Rhodotorula toruloides RHTO_07513 – Osomolarity two-component system, phosphorelay intermediate protein YPD1

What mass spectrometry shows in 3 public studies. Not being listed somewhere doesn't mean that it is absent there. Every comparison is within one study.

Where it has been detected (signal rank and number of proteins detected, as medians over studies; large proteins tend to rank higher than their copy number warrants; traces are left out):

• cultured cells | rank 930 of 2800 (3 studies, 880 to 1300)

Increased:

• 120 h stationary phase vs 48 h exponential phase, in Rhodotorula toruloides cells grown on xylose in batch bioreactors: 1.6× (n=3)
• 168 h late stationary phase vs 48 h exponential phase, in Rhodotorula toruloides cells grown on xylose in batch bioreactors: 1.8× (n=3)